**SIR3, Regulatory protein SIR3 in Saccharomyces cerevisiae [P06701]**

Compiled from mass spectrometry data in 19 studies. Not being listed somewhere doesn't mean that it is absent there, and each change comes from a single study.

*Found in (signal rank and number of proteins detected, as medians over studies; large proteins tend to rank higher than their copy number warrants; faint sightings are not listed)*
cultured cells	#2200 of 3800 (12 studies, middle half 2000 to 2700)

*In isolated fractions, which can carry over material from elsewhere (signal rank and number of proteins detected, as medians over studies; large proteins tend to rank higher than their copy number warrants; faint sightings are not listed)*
cultured cells, chromatin	#200 of 4300 (2 studies, 78 to 320)

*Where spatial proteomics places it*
nucleus	yeast cells

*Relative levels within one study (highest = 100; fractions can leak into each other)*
fractions of cultured cells: ER membranes, Rtn1 immunoisolation 100, crude membranes 76, carbonate-washed membranes 59, whole 47

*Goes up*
wild-type Saccharomyces cerevisiae cells grown in SCD medium | tunicamycin (4 h) vs untreated | 1.5x (n=4)
wild-type Saccharomyces cerevisiae cells grown in SCD medium | tunicamycin (4 h) vs untreated, in rpn4 deletion cells | 1.5x (n=4)

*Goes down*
chromatin fraction of alpha-factor G1-arrested Saccharomyces cerevisiae cells | Zeocin vs untreated, in wild-type cells | 2.4x (n=3)
Saccharomyces cerevisiae cells | UPF3 deletion vs wild type | 2x (n=4)

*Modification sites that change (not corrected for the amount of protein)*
S263 phosphorylation (P06701): Saccharomyces cerevisiae wild-type cells grown in synthetic dextrose complete medium | nitrogen starvation vs exponential growth, wild type | 1.8x lower (n=6)
S323 phosphorylation (P06701): Saccharomyces cerevisiae BY4741 cells | starvation vs exponential growth | 2.2x higher (n=2)
S327 phosphorylation (P06701): Saccharomyces cerevisiae BY4741 cells | starvation vs exponential growth | 2.1x higher (n=2)
T454 phosphorylation (P06701): Saccharomyces cerevisiae BY4741 cells | starvation vs exponential growth | 2.9x lower (n=2)